# Plasmodium falciparum StAR-related lipid transfer protein (PF3D7_0104200)

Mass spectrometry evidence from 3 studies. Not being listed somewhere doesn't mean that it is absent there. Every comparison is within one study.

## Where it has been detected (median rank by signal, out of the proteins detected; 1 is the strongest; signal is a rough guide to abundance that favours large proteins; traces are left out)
* cultured cells (Plasmodium falciparum with Homo sapiens) — #240 of 2500 (1 study)
* gametocytes — #420 of 4300 (1 study)
* cultured cells — #1200 of 4100 (1 study)

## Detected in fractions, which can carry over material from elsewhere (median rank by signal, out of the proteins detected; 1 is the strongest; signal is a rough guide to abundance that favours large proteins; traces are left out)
* gametocytes, 25-35% sucrose fraction — #310 of 1600 (1 study)